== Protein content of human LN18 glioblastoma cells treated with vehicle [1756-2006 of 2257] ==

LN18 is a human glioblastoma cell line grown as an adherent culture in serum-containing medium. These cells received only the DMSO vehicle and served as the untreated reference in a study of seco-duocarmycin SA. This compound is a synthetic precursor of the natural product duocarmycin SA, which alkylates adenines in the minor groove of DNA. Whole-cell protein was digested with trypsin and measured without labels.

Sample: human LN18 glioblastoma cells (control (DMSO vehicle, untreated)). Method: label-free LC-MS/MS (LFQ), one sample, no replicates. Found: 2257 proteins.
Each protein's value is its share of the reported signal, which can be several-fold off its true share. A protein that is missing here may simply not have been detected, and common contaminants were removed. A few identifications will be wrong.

rank	symbol	protein name	amount (ppm)
1756	DDX56	Probable ATP-dependent RNA helicase DDX56	50
1757	RFC1	Replication factor C subunit 1	49
1758	CRNKL1	Crooked neck-like protein 1	49
1759	CD2AP	CD2-associated protein	49
1760	GIPC1	PDZ domain-containing protein GIPC1	49
1761	EIF2B5	Translation initiation factor eIF2B subunit epsilon	49
1762	PRRC1	Protein PRRC1	49
1763	SUN1	SUN domain-containing protein 1	49
1764	TTLL12	Tubulin--tyrosine ligase-like protein 12	49
1765	NPLOC4	Nuclear protein localization protein 4 homolog	49
1766	POLR2B	DNA-directed RNA polymerase II subunit RPB2	49
1767	CRKL	Crk-like protein	49
1768	TASOR2	Protein TASOR 2	49
1769	OSBPL9	Oxysterol-binding protein-related protein 9	49
1770	LZTFL1	Leucine zipper transcription factor-like protein 1	49
1771	STAG2	Cohesin subunit SA-2	49
1772	CDC42BPB	Serine/threonine-protein kinase MRCK beta	49
1773	QNG1	Queuosine 5'-phosphate N-glycosylase/hydrolase	48
1774	ROCK2	Rho-associated protein kinase 2	48
1775	RPP30	Ribonuclease P protein subunit p30	48
1776	GOLGA4	Golgin subfamily A member 4	48
1777	GNL1	Guanine nucleotide-binding protein-like 1	48
1778	MAVS	Mitochondrial antiviral-signaling protein	48
1779	MACF1	Microtubule-actin cross-linking factor 1, isoforms 1/2/3/4/5	48
1780	ZNF428	Zinc finger protein 428	48
1781	TRMT10C	tRNA methyltransferase 10 homolog C	48
1782	LYPLA2	Acyl-protein thioesterase 2	48
1783	UHRF1	E3 ubiquitin-protein ligase UHRF1	48
1784	POLR2L	DNA-directed RNA polymerases I, II, and III subunit RPABC5	48
1785	POLDIP2	Polymerase delta-interacting protein 2	48
1786	PIR	Pirin	48
1787	KLC1	Kinesin light chain 1	47
1788	HEATR1	HEAT repeat-containing protein 1	47
1789	COLGALT1	Procollagen galactosyltransferase 1	47
1790	TOMM6	Mitochondrial import receptor subunit TOM6 homolog	47
1791	BAX	Apoptosis regulator BAX	47
1792	GLS	Glutaminase kidney isoform, mitochondrial	47
1793	CHCHD4	Mitochondrial intermembrane space import and assembly protein 40	47
1794	RPS4Y1	Small ribosomal subunit protein eS4, Y isoform 1	47
1795	CSTF3	Cleavage stimulation factor subunit 3	47
1796	HEXA	Beta-hexosaminidase subunit alpha	47
1797	DOCK10	Dedicator of cytokinesis protein 10	47
1798	SAFB2	Scaffold attachment factor B2	47
1799	METTL3	N(6)-adenosine-methyltransferase catalytic subunit METTL3	47
1800	DNAAF5	Dynein axonemal assembly factor 5	46
1801	ARL6IP5	PRA1 family protein 3	46
1802	HIF1AN	Hypoxia-inducible factor 1-alpha inhibitor	46
1803	TNS3	Tensin-3	46
1804	IGBP1	Immunoglobulin-binding protein 1	46
1805	DHX29	ATP-dependent RNA helicase DHX29	46
1806	MRPL49	Large ribosomal subunit protein mL49	46
1807	PGM3	Phosphoacetylglucosamine mutase	46
1808	PLCB3	1-phosphatidylinositol 4,5-bisphosphate phosphodiesterase beta-3	45
1809	CUL1	Cullin-1	45
1810	GYS1	Glycogen [starch] synthase, muscle	45
1811	RHOC	Rho-related GTP-binding protein RhoC	45
1812	CPT1A	Carnitine O-palmitoyltransferase 1, liver isoform	45
1813	FANCI	Fanconi anemia group I protein	45
1814	GFM1	Elongation factor G, mitochondrial	45
1815	KGD4	Alpha-ketoglutarate dehydrogenase component 4	45
1816	SLC39A14	Metal cation symporter ZIP14	45
1817	SMARCA4	SWI/SNF-related matrix-associated actin-dependent regulator of chromatin subfamily A member 4	45
1818	ZNF622	Cytoplasmic 60S subunit biogenesis factor ZNF622	45
1819	MRPS27	Small ribosomal subunit protein mS27	45
1820	GID8	Glucose-induced degradation protein 8 homolog	45
1821	NHERF2	Na(+)/H(+) exchange regulatory cofactor NHE-RF2	45
1822	UTP18	U3 small nucleolar RNA-associated protein 18 homolog	45
1823	NDUFA9	NADH dehydrogenase [ubiquinone] 1 alpha subcomplex subunit 9, mitochondrial	45
1824	JMJD6	Bifunctional arginine demethylase and lysyl-hydroxylase JMJD6	45
1825	GSTK1	Glutathione S-transferase kappa 1	45
1826	AXL	Tyrosine-protein kinase receptor UFO	44
1827	PRPF31	U4/U6 small nuclear ribonucleoprotein Prp31	44
1828	SCAMP2	Secretory carrier-associated membrane protein 2	44
1829	FIP1L1	Pre-mRNA 3'-end-processing factor FIP1	44
1830	KDM1A	Lysine-specific histone demethylase 1A	44
1831	LEMD2	LEM domain-containing protein 2	44
1832	IL18	Interleukin-18	44
1833	NOSIP	Nitric oxide synthase-interacting protein	44
1834	SLC14A1	Urea transporter 1	44
1835	ATG7	Ubiquitin-like modifier-activating enzyme ATG7	44
1836	NCAPD2	Condensin complex subunit 1	44
1837	PRMT3	Protein arginine N-methyltransferase 3	43
1838	PRKACA	cAMP-dependent protein kinase catalytic subunit alpha	43
1839	ECPAS	Proteasome adapter and scaffold protein ECM29	43
1840	DDAH2	Putative hydrolase DDAH2	43
1841	ACTL6A	Actin-like protein 6A	43
1842	PCK2	Phosphoenolpyruvate carboxykinase [GTP], mitochondrial	43
1843	SEH1L	Nucleoporin SEH1	43
1844	SLC25A22/SLC25A18	Mitochondrial glutamate carrier 1	43
1845	SNTB2	Beta-2-syntrophin	43
1846	BRD2	Bromodomain-containing protein 2	42
1847	MCCC2	Methylcrotonoyl-CoA carboxylase beta chain, mitochondrial	42
1848	BIN1	Myc box-dependent-interacting protein 1	42
1849	SLAIN2	SLAIN motif-containing protein 2	42
1850	NIT2	Omega-amidase NIT2	42
1851	PLCG1	1-phosphatidylinositol 4,5-bisphosphate phosphodiesterase gamma-1	42
1852	NUP153	Nuclear pore complex protein Nup153	42
1853	NLE1	Notchless protein homolog 1	42
1854	TBL3	Transducin beta-like protein 3	42
1855	IPO11	Importin-11	42
1856	POGLUT3	Protein O-glucosyltransferase 3	42
1857	TRMT1	tRNA (guanine(26)-N(2))-dimethyltransferase	42
1858	BAIAP2	BAR/IMD domain-containing adapter protein 2	42
1859	MORF4L1	Mortality factor 4-like protein 1	42
1860	AATF	Protein AATF	41
1861	NDUFB3	NADH dehydrogenase [ubiquinone] 1 beta subcomplex subunit 3	41
1862	NT5C	5'(3')-deoxyribonucleotidase, cytosolic type	41
1863	AKT1	RAC-alpha serine/threonine-protein kinase	41
1864	THOC6	THO complex subunit 6	41
1865	DCUN1D1	DCN1-like protein 1	41
1866	MAGEC2	Melanoma-associated antigen C2	41
1867	SMARCB1	SWI/SNF-related matrix-associated actin-dependent regulator of chromatin subfamily B member 1	41
1868	QRICH1	Transcriptional regulator QRICH1	41
1869	GMPPA	Mannose-1-phosphate guanylyltransferase regulatory subunit alpha	41
1870	DIDO1	Death-inducer obliterator 1	41
1871	DDRGK1	DDRGK domain-containing protein 1	40
1872	APOL2	Apolipoprotein L2	40
1873	DERL2	Derlin-2	40
1874	RSF1	Remodeling and spacing factor 1	40
1875	NCKAP1	Nck-associated protein 1	40
1876	MRPL39	Large ribosomal subunit protein mL39	40
1877	NRBP1	Nuclear receptor-binding protein	40
1878	RRS1	Ribosome biogenesis regulatory protein homolog	40
1879	MAP7D1	MAP7 domain-containing protein 1	40
1880	CWF19L1	CWF19-like protein 1	40
1881	CYFIP1	Cytoplasmic FMR1-interacting protein 1	40
1882	SHMT1	Serine hydroxymethyltransferase, cytosolic	40
1883	PLOD1	Procollagen-lysine,2-oxoglutarate 5-dioxygenase 1	40
1884	TTC1	Tetratricopeptide repeat protein 1	40
1885	EPS15	Epidermal growth factor receptor substrate 15	40
1886	DPY30	Protein dpy-30 homolog	40
1887	STAMBP	STAM-binding protein	40
1888	SAR1A	Small COPII coat GTPase SAR1A	40
1889	CRLF3	Cytokine receptor-like factor 3	40
1890	MRPL44	Large ribosomal subunit protein mL44	40
1891	DPF2	Zinc finger protein ubi-d4	39
1892	UBE3A	Ubiquitin-protein ligase E3A	39
1893	L2HGDH	L-2-hydroxyglutarate dehydrogenase, mitochondrial	39
1894	ADK	Adenosine kinase	39
1895	PDS5A	Sister chromatid cohesion protein PDS5 homolog A	39
1896	MRPL55	Large ribosomal subunit protein mL55	39
1897	CA9	Carbonic anhydrase 9	39
1898	CENPB	Major centromere autoantigen B	39
1899	DDX3Y	ATP-dependent RNA helicase DDX3Y	39
1900	RAD50	DNA repair protein RAD50	39
1901	FADS2	Acyl-CoA 6-desaturase	39
1902	APPL1	DCC-interacting protein 13-alpha	39
1903	SARS2	Serine--tRNA ligase, mitochondrial	39
1904	PRPSAP1	Phosphoribosyl pyrophosphate synthase-associated protein 1	39
1905	ADAM9	Disintegrin and metalloproteinase domain-containing protein 9	39
1906	NUDCD2	NudC domain-containing protein 2	39
1907	SMARCA1	SWI/SNF-related matrix-associated actin-dependent regulator of chromatin subfamily A member 1	39
1908	CSNK1A1	Casein kinase I isoform alpha	39
1909	ERC1	ELKS/Rab6-interacting/CAST family member 1	38
1910	POLR2A	DNA-directed RNA polymerase II subunit RPB1	38
1911	PPP1R7	Protein phosphatase 1 regulatory subunit 7	38
1912	HERC4	Probable E3 ubiquitin-protein ligase HERC4	38
1913	NDUFB8	NADH dehydrogenase [ubiquinone] 1 beta subcomplex subunit 8, mitochondrial	38
1914	CCDC43	Coiled-coil domain-containing protein 43	38
1915	CNOT1	CCR4-NOT transcription complex subunit 1	38
1916	PAF1	RNA polymerase II-associated factor 1 homolog	38
1917	IDE	Insulin-degrading enzyme	38
1918	PRDX4	Peroxiredoxin-4	38
1919	GNA11	Guanine nucleotide-binding protein subunit alpha-11	38
1920	ECHDC1	Ethylmalonyl-CoA decarboxylase	37
1921	OSBP	Oxysterol-binding protein 1	37
1922	NCEH1	Neutral cholesterol ester hydrolase 1	37
1923	DCXR	L-xylulose reductase	37
1924	SUN2	SUN domain-containing protein 2	37
1925	MSTO1	Protein misato homolog 1	37
1926	PPM1B	Protein phosphatase 1B	37
1927	NDRG3	Protein NDRG3	37
1928	HPF1	Histone PARylation factor 1	37
1929	NHLRC2	NHL repeat-containing protein 2	37
1930	ATP2B1	Plasma membrane calcium-transporting ATPase 1	37
1931	TNKS1BP1	182 kDa tankyrase-1-binding protein	37
1932	CFAP20	Cilia- and flagella-associated protein 20	37
1933	SH3GLB1	Endophilin-B1	36
1934	CPSF1	Cleavage and polyadenylation specificity factor subunit 1	36
1935	NUP107	Nuclear pore complex protein Nup107	36
1936	NEDD4	E3 ubiquitin-protein ligase NEDD4	36
1937	NDUFB6	NADH dehydrogenase [ubiquinone] 1 beta subcomplex subunit 6	36
1938	MRPS18B	Small ribosomal subunit protein mS40	36
1939	NCKIPSD	NCK-interacting protein with SH3 domain	36
1940	AGK	Acylglycerol kinase, mitochondrial	36
1941	GOLGA2	Golgin subfamily A member 2	36
1942	MAP2K3	Dual specificity mitogen-activated protein kinase kinase 3	36
1943	LLGL1	Lethal(2) giant larvae protein homolog 1	36
1944	NOC3L	Nucleolar complex protein 3 homolog	36
1945	MRPS31	Small ribosomal subunit protein mS31	36
1946	SEPTIN10	Septin-10	36
1947	NDUFV2	NADH dehydrogenase [ubiquinone] flavoprotein 2, mitochondrial	36
1948	UACA	Uveal autoantigen with coiled-coil domains and ankyrin repeats	35
1949	PNPT1	Polyribonucleotide nucleotidyltransferase 1, mitochondrial	35
1950	TEX264	Testis-expressed protein 264	35
1951	SPRYD4	SPRY domain-containing protein 4	35
1952	ASH2L	Set1/Ash2 histone methyltransferase complex subunit ASH2	35
1953	MTA1	Metastasis-associated protein MTA1	35
1954	KIFC1	Kinesin-like protein KIFC1	35
1955	RNF181	E3 ubiquitin-protein ligase RNF181	35
1956	CEBPZ	CCAAT/enhancer-binding protein zeta	35
1957	POR	NADPH--cytochrome P450 reductase	35
1958	TRMT61A	tRNA (adenine(58)-N(1))-methyltransferase catalytic subunit TRMT61A	34
1959	SLC38A2	Sodium-coupled neutral amino acid symporter 2	34
1960	USP9X	Ubiquitin carboxyl-terminal hydrolase 9X	34
1961	DCTN4	Dynactin subunit 4	34
1962	LSM1	U6 snRNA-associated Sm-like protein LSm1	34
1963	VASP	Vasodilator-stimulated phosphoprotein	34
1964	DAP3	Small ribosomal subunit protein mS29	34
1965	TCEAL3/TCEAL6/TCEAL5	Transcription elongation factor A protein-like 3	34
1966	DOHH	Deoxyhypusine hydroxylase	34
1967	ITGA5	Integrin alpha-5	34
1968	ME2	NAD-dependent malic enzyme, mitochondrial	34
1969	TIMM23/TIMM23B	Mitochondrial import inner membrane translocase subunit Tim23	34
1970	CSK	Tyrosine-protein kinase CSK	34
1971	CCAR1	Cell division cycle and apoptosis regulator protein 1	33
1972	TMED5	Transmembrane emp24 domain-containing protein 5	33
1973	ACAD9	Complex I assembly factor ACAD9, mitochondrial	33
1974	SETD3	Actin-histidine N-methyltransferase	33
1975	EXOSC10	Exosome complex component 10	33
1976	PITPNA	Phosphatidylinositol transfer protein alpha isoform	33
1977	DHX38	Pre-mRNA-splicing factor ATP-dependent RNA helicase PRP16	33
1978	RANBP6	Ran-binding protein 6	33
1979	PTPN12	Tyrosine-protein phosphatase non-receptor type 12	33
1980	FTO	Alpha-ketoglutarate-dependent dioxygenase FTO	33
1981	MINPP1	Multiple inositol polyphosphate phosphatase 1	33
1982	TMEM167A	Protein kish-A	33
1983	HOOK3	Protein Hook homolog 3	33
1984	ERI1	3'-5' exoribonuclease 1	33
1985	MEAK7	MTOR-associated protein MEAK7	33
1986	POLR1C	DNA-directed RNA polymerases I and III subunit RPAC1	33
1987	ILKAP	Integrin-linked kinase-associated serine/threonine phosphatase 2C	33
1988	DDX24	ATP-dependent RNA helicase DDX24	33
1989	USP47	Ubiquitin carboxyl-terminal hydrolase 47	32
1990	PDS5B	Sister chromatid cohesion protein PDS5 homolog B	32
1991	URB1	Nucleolar pre-ribosomal-associated protein 1	32
1992	SPR	Sepiapterin reductase	32
1993	GTF2B	Transcription initiation factor IIB	32
1994	NT5E	5'-nucleotidase	32
1995	NCAPG2	Condensin-2 complex subunit G2	32
1996	MOCS2	Molybdopterin synthase catalytic subunit	32
1997	THUMPD1	THUMP domain-containing protein 1	32
1998	PIGU	GPI-anchor transamidase component PIGU	32
1999	DNM1L	Dynamin-1-like protein	32
2000	HELLS	Lymphoid-specific helicase	32
2001	MAPK14	Mitogen-activated protein kinase 14	32
2002	PTPN2	Tyrosine-protein phosphatase non-receptor type 2	31
2003	TMEM165	Putative divalent cation/proton antiporter TMEM165	31
2004	RNF214	RING finger protein 214	31
2005	RBM26	RNA-binding protein 26	31
2006	LIG3	DNA ligase 3	31